**MRPL18 Large ribosomal subunit protein uL18m, Bos taurus**

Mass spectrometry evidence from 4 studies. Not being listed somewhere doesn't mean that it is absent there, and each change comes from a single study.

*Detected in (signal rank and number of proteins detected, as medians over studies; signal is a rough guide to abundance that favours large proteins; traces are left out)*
myoblasts  no. 2100 of 4800 (1 study)
granulosa cells  no. 2500 of 4100 (1 study)
kidney  no. 3200 of 5200 (1 study)

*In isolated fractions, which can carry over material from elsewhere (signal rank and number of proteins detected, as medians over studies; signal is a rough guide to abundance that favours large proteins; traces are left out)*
heart, mitochondria  no. 800 of 3500 (1 study)